## ACTR10 Actin-related protein 10 in Homo sapiens [Q9NZ32] (entries 1 to 212 of 636)

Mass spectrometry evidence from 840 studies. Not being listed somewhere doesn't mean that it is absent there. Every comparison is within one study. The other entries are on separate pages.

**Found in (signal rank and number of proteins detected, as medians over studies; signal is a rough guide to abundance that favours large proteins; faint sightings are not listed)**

• IMR-90 cells | #1000 of 7500 (1 study)
• cultured breast cell line | #1000 of 6900 (1 study)
• SCC13 cells | #860 of 4400 (1 study)
• LM2 cells | #1100 of 7400 (1 study)
• iPSC-derived dopaminergic neurons | #1300 of 8800 (1 study)
• temporal cortex | #970 of 4800 (2 studies, 430 to 1500)
• entorhinal cortex | #980 of 4800 (1 study)
• limbal epithelial stem cells | #910 of 4100 (1 study)
• lens | #420 of 880 (2 studies, 400 to 440)
• placenta barrier model | #1300 of 7000 (1 study)
• MDA-MB-231-LM2 cells | #1200 of 5600 (1 study)
• iPSC-derived neural cells | #1500 of 8300 (1 study)
• cultured adipocytes | #1300 of 6000 (1 study)
• CA1 region of hippocampus | #1200 of 5300 (1 study)
• perirhinal cortex | #1200 of 4900 (1 study)
• ovarian clear cell carcinoma cells | #1400 of 6100 (1 study)
• LX-2 cells | #1500 of 7300 (2 studies, 1400 to 1600)
• blood | #1000 of 3400 (1 study)
• COR-L24 cells | #1600 of 8500 (1 study)
• retinal pigment epithelium | #1500 of 7100 (1 study)
• white matter | #1000 of 3100 (4 studies, 890 to 1300)
• sperm | #1300 of 5000 (4 studies, 860 to 2200)
• iPSC-derived neurons | #1500 of 6900 (5 studies, 1500 to 4200)
• iPSC-derived neuronal cells | #1700 of 7600 (1 study)
• cortical organoids | #1400 of 4900 (4 studies, 990 to 1900)
• SK-BR-3 cells | #1500 of 5600 (1 study)
• organotypic epidermis | #1600 of 6700 (1 study)
• choroid plexus organoids | #1600 of 6300 (1 study)
• iPSC-derived midbrain dopaminergic neurons | #1700 of 6800 (2 studies, 1400 to 1900)
• hTERT RPE-1 cells | #1700 of 7100 (3 studies, 1700 to 1800)
• TIG-3 cells | #1700 of 6700 (1 study)
• iPSC-derived astrocytes (Homo sapiens with JC polyomavirus) | #1800 of 7600 (1 study)
• luminal progenitor cells | #1600 of 5800 (1 study)
• neural stem cells | #2000 of 8400 (2 studies, 1100 to 2900)
• osteoblasts | #1800 of 7100 (1 study)
• substantia nigra | #1500 of 5000 (2 studies, 1500 to 1600)
• iPSC-derived cortical neurons | #1600 of 5500 (2 studies, 1300 to 1900)
• cerebral cortex | #1600 of 5500 (5 studies, 1500 to 2200)
• HaCaT cells (Homo sapiens with Human alphaherpesvirus 1) | #1700 of 5800 (1 study)
• prefrontal cortex | #2100 of 8500 (1 study)
• THP-1 macrophages (Homo sapiens with Vaccinia virus) | #1900 of 7200 (1 study)
• BJ fibroblasts | #1100 of 2500 (1 study)
• paraganglioma | #1300 of 3500 (1 study)
• platelets | #1300 of 3500 (4 studies, 910 to 1800)
• premotor cortex | #1400 of 3700 (1 study)
• cardiac microtissue | #1300 of 3300 (1 study)
• differentiated neurons | #1300 of 3200 (1 study)
• mature monocyte-derived dendritic cells | #1400 of 3800 (1 study)
• NCI-H929 cells | #2100 of 8500 (1 study)
• OV81.2 cells | #2000 of 7200 (1 study)
• AC16 cells (Homo sapiens with Severe acute respiratory syndrome coronavirus 2) | #1500 of 4400 (1 study)
• cerebral organoids | #1900 of 6500 (6 studies, 1200 to 2400)
• synovial fibroblasts | #1800 of 6000 (1 study)
• T24 cells | #1800 of 5700 (3 studies, 540 to 2500)
• neuroepithelial stem cells | #1300 of 3200 (1 study)
• kidney tubular epithelial cells | #2300 of 9200 (1 study)
• bone marrow mesenchymal stem cells | #1600 of 4400 (2 studies, 1200 to 2000)
• HFFF2 cells | #1900 of 6700 (1 study)
• lymphoma cell lines | #2300 of 9100 (1 study)
• skin organoid epidermis | #2000 of 7100 (1 study)
• HFF-1 cells (Homo sapiens with Monkeypox virus) | #1300 of 3000 (1 study)
• A673 cells | #1800 of 5900 (2 studies, 1700 to 2000)
• TT cells | #2200 of 8100 (1 study)
• neurons | #1800 of 5800 (1 study)
• induced neurons | #1900 of 5900 (5 studies, 1500 to 3000)
• Merkel cell carcinoma xenograft tumor (Homo sapiens with Mus musculus) | #2500 of 11000 (1 study)
• pericytes | #2000 of 6500 (1 study)
• HEK293A cells | #1600 of 4400 (1 study)
• fibroblasts | #2000 of 6800 (5 studies, 1900 to 3300)
• SK-MEL-147 cells | #2200 of 8000 (1 study)
• mature monocyte-derived dendritic cells (Homo sapiens with human herpesvirus 1) | #1500 of 3800 (1 study)
• peripheral blood mononuclear cells | #2000 of 6500 (2 studies, 1900 to 2000)
• dorsolateral prefrontal cortex | #1300 of 2800 (1 study)
• adrenal medulla | #1200 of 2400 (1 study)
• blood platelets | #1500 of 3700 (2 studies, 1500 to 1600)
• dermal fibroblasts | #1900 of 5700 (9 studies, middle half 1600 to 2400)
• endothelial cells | #1700 of 4300 (1 study)
• HEK293 Flp-In cells | #2300 of 8400 (1 study)
• telencephalic organoids | #1900 of 5900 (1 study)
• MRC-5 cells (Homo sapiens with Simian adenovirus Y25 with Severe acute respiratory syndrome coronavirus 2) | #2000 of 5900 (1 study)
• A549-hACE2 cells | #2100 of 6700 (1 study)
• A549-hACE2 cells (Homo sapiens with Severe acute respiratory syndrome coronavirus 2) | #2100 of 6700 (1 study)
• brain organoids (Homo sapiens with Oropouche virus) | #1900 of 5200 (1 study)
• Panc-1 cells | #2100 of 6600 (5 studies, 1800 to 2700)
• cancer-associated fibroblasts | #2100 of 6700 (2 studies, 1500 to 2700)
• intestinal epithelial cell monolayers | #1900 of 5500 (1 study)
• A-498 cells | #2200 of 7400 (1 study)
• prostate cancer organoids | #2200 of 7100 (1 study)
• iPSC-derived retinal pigment epithelium | #2300 of 7600 (1 study)
• colon cancer cells | #2000 of 6100 (1 study)
• mature monocyte-derived dendritic cells (Homo sapiens with human herpesvirus 2) | #1600 of 3800 (1 study)
• double-positive cells | #2000 of 5800 (1 study)
• pluripotent stem cell-derived neurons | #1700 of 4100 (1 study)
• mesangial cells | #2200 of 6800 (1 study)
• triple-negative breast cancer cells | #1300 of 2300 (1 study)
• NCI-H1975 cells | #2400 of 7900 (1 study)
• MelJuSo cells | #2200 of 6700 (1 study)
• esophagus | #2100 of 6000 (1 study)
• pancreatic tumor | #2400 of 8200 (2 studies, 2000 to 2800)
• monocyte-derived mature dendritic cells (Homo sapiens with Human alphaherpesvirus 1) | #1700 of 3900 (1 study)
• heart left ventricle | #2000 of 5500 (3 studies, 1600 to 2700)
• pancreatic cancer cell lines | #1600 of 3500 (1 study)
• Flp-In T-REx 293 cells | #2400 of 8300 (1 study)
• fibroblasts (Homo sapiens with human cytomegalovirus) | #2200 of 6600 (1 study)
• skin fibroblasts | #1800 of 4400 (7 studies, 1200 to 2200)
• pancreatic stellate cells | #1700 of 4200 (1 study)
• internal thoracic artery endothelial cells | #1500 of 3000 (1 study)
• MRC-5 cells | #1800 of 4700 (2 studies, 1800 to 1900)
• dental pulp stem cells | #1800 of 4400 (1 study)
• medulloblastoma | #2400 of 7700 (2 studies, 2200 to 2600)
• BLM cells | #2400 of 7700 (1 study)
• head and neck squamous cell carcinoma tumor | #2600 of 9200 (1 study)
• right atrial appendage | #1700 of 3900 (1 study)
• HLE-B3 cells | #1900 of 4600 (1 study)
• blood outgrowth endothelial cells | #2500 of 8300 (1 study)
• brainstem | #1700 of 4000 (1 study)
• articular chondrocytes | #2300 of 7200 (1 study)
• SK-N-SH cells (Homo sapiens with Severe acute respiratory syndrome coronavirus 2) | #1900 of 4600 (1 study)
• pericytes (Homo sapiens with Human immunodeficiency virus 1 with Severe acute respiratory syndrome coronavirus 2) | #2200 of 6500 (1 study)
• RPE1 cells | #1700 of 3800 (4 studies, 1600 to 2100)
• pancreatic cancer cells | #2300 of 7000 (2 studies, 1600 to 3000)
• NB1 cells | #2500 of 8300 (2 studies, 2000 to 3000)
• left ventricle | #2000 of 5000 (5 studies, 1500 to 3300)
• SK-OV-3 cells | #1900 of 4800 (1 study)
• lentoid bodies | #2600 of 8700 (1 study)
• JJN-3 cells | #2600 of 8400 (1 study)
• meibomian gland carcinoma cells | #1700 of 3800 (1 study)
• microglia | #2400 of 7200 (1 study)
• pericytes (Homo sapiens with Severe acute respiratory syndrome coronavirus 2) | #2300 of 6500 (1 study)
• hippocampal graft (Homo sapiens with Mus musculus) | #2400 of 7600 (1 study)
• craniopharyngioma | #2000 of 5300 (1 study)
• monocyte-derived macrophages | #2000 of 5000 (6 studies, 1100 to 2900)
• dentate gyrus | #2000 of 4900 (1 study)
• T cells | #2000 of 5100 (3 studies, 1800 to 3000)
• thoracic aorta | #2300 of 6800 (1 study)
• mesenchymal stem cells | #2000 of 4800 (4 studies, 1600 to 2200)
• prostate tumor orthograft (Homo sapiens with Mus musculus) | #1500 of 3000 (1 study)
• brain | #2000 of 4900 (4 studies, 1500 to 2400)
• dermal lymphatic endothelial cells | #1900 of 4600 (1 study)
• CHME3 cells | #1700 of 3800 (1 study)
• dermal microvascular endothelial cells | #2300 of 6700 (2 studies, 1600 to 3000)
• neural progenitor cells | #2400 of 7300 (3 studies, 2200 to 2600)
• synovial membrane | #2400 of 7000 (1 study)
• monocyte-derived mature dendritic cells | #1800 of 3900 (1 study)
• monocyte-derived mature dendritic cells (Homo sapiens with Human alphaherpesvirus 2) | #1800 of 3900 (1 study)
• lung microvascular endothelial cells | #1900 of 4600 (1 study)
• cardiac endothelial cells | #2600 of 8400 (1 study)
• 1BR3-hTERT cells | #2500 of 7400 (1 study)
• OVCAR-3 cells | #2700 of 8700 (2 studies, 2500 to 2800)
• pleura | #2100 of 5500 (1 study)
• neutrophils | #1800 of 3900 (2 studies, 1700 to 2000)
• medulloblastoma tumor | #2600 of 8300 (1 study)
• lung endothelial cells | #2700 of 8500 (1 study)
• liver endothelial cells | #2700 of 8400 (1 study)
• bronchial epithelial cells (Homo sapiens with Severe acute respiratory syndrome-related coronavirus) | #2100 of 5400 (1 study)
• temporal artery | #1900 of 4200 (1 study)
• aortic valve | #1800 of 3800 (1 study)
• kidney endothelial cells | #2700 of 8500 (1 study)
• HFFF-TERT fibroblasts (Homo sapiens with Human betaherpesvirus 5) | #2500 of 7000 (2 studies, 2300 to 2600)
• adrenal gland | #2400 of 6900 (2 studies, 1700 to 3200)
• stem cell-derived cardiomyocyte aggregates | #1800 of 4000 (1 study)
• A549 cells (Homo sapiens with Influenza A virus) | #2700 of 8600 (3 studies, 2100 to 2900)
• Flp-In 293 cells | #2600 of 7700 (1 study)
• bronchial epithelial cells | #2200 of 5500 (1 study)
• differentiated neural progenitor cells | #2300 of 5900 (1 study)
• EA.hy926 cells | #2600 of 7900 (2 studies, 2000 to 3200)
• germinal vesicle oocytes | #2300 of 6000 (1 study)
• LGG275 astrocytoma cells | #2200 of 5300 (1 study)
• OECM-1 cells | #2400 of 6700 (1 study)
• adipocytes | #1800 of 3700 (2 studies, 1400 to 2200)
• osteosarcoma cells | #2500 of 7100 (1 study)
• U-87 MG cells | #2700 of 7900 (2 studies, 2600 to 2700)
• induced hepatocytes | #2300 of 5900 (1 study)
• bronchial epithelial cells (Homo sapiens with Severe acute respiratory syndrome coronavirus 2) | #2200 of 5400 (1 study)
• aortic endothelial cells | #2400 of 6100 (2 studies, 2000 to 2700)
• HK-2 cells (Homo sapiens with Severe acute respiratory syndrome coronavirus 2) | #2000 of 4300 (1 study)
• JeKo-1 cells | #2200 of 5500 (1 study)
• fibroblasts (Homo sapiens with Murine respirovirus) | #2600 of 7300 (1 study)
• iPSC-derived cardiomyocytes | #2400 of 6300 (4 studies, 1900 to 5000)
• HUVEC | #2400 of 6500 (5 studies, 2000 to 2800)
• tumor | #2400 of 6200 (1 study)
• pancreatic duct-like organoids | #2200 of 5200 (2 studies, 1900 to 2400)
• BJ-5ta cells | #2400 of 6400 (1 study)
• mammary xenograft tumor (Homo sapiens with Mus musculus) | #2700 of 8100 (1 study)
• anterior lens capsule | #2200 of 5500 (1 study)
• T-REx-293 cells | #2600 of 7100 (2 studies, 2400 to 2700)
• OCI-Ly1 cells | #2700 of 7900 (1 study)
• U2OS cells | #2200 of 5400 (17 studies, middle half 2000 to 2700)
• hippocampus | #2000 of 4200 (3 studies, 1100 to 2000)
• brain endothelial cells | #2800 of 8500 (1 study)
• midbrain organoids | #2000 of 4400 (2 studies, 1200 to 2800)
• A549 cells (Homo sapiens with Severe acute respiratory syndrome coronavirus 2) | #2400 of 6000 (2 studies, 2300 to 2400)
• 2-cell embryo | #2400 of 6100 (1 study)
• HMy2.C1R cells | #2700 of 7700 (1 study)
• Ishikawa cells | #2300 of 5400 (2 studies, 1800 to 2700)
• cerebellum | #1800 of 3500 (4 studies, 1400 to 2400)
• olfactory bulb | #1600 of 2700 (1 study)
• bone marrow mesenchymal stromal cells | #2100 of 4800 (2 studies, 1600 to 2700)
• HT-1080 cells | #2800 of 8200 (3 studies, 2700 to 3800)
• stratum corneum | #1800 of 3500 (1 study)
• myoblasts (Homo sapiens with Zika virus) | #1800 of 3300 (1 study)
• HFF-1 cells | #2100 of 4700 (4 studies, 1500 to 3500)
• BE(2)-C cells | #2300 of 5400 (2 studies, 1600 to 3000)
• frontal cortex | #1900 of 3900 (4 studies, 1300 to 2400)
• tumor pericytes | #2300 of 5600 (1 study)
• low-grade serous ovarian cancer cells | #1800 of 3400 (1 study)
• medulla oblongata | #1700 of 2900 (1 study)
• MDA-MB-415 cells | #2000 of 4000 (1 study)
• HFFF-TERT fibroblasts (Homo sapiens with human cytomegalovirus) | #2400 of 5800 (1 study)
• TEX cells | #2600 of 6800 (1 study)
• endothelial colony forming cells | #2900 of 8300 (1 study)
• SK-N-BE(2)-C cells | #2200 of 4700 (1 study)